**Compounds identified in skin swabs of healthy adults given CYP phenotyping probe drugs**

Skin surfaces of healthy adult volunteers were swabbed before and after they took drugs used to measure cytochrome P450 (CYP) enzyme activity. The swab extracts were profiled by untargeted liquid chromatography–tandem mass spectrometry, and compounds were named by matching fragment spectra to reference libraries. All time points are pooled.

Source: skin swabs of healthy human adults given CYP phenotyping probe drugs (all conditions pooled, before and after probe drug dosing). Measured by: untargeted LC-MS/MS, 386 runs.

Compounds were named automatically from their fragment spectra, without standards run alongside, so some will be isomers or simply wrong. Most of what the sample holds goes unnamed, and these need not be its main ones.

Tyrosine: identified in 266 of 386 runs; Azelaic acid: identified in 212 of 386 runs; Octinoxate: identified in 84 of 386 runs; Citrulline: identified in 64 of 386 runs; Tryptophan: identified in 57 of 386 runs; Octocrylene: identified in 30 of 386 runs; Dexpanthenol: identified in 25 of 386 runs.

Several identifications come from personal-care products rather than the body: octinoxate and octocrylene are sunscreen UV filters and dexpanthenol is a common moisturizer ingredient. Citrulline and azelaic acid are typical of the skin surface, where citrulline forms part of the natural moisturizing factor and azelaic acid is produced by skin yeasts from fatty acids.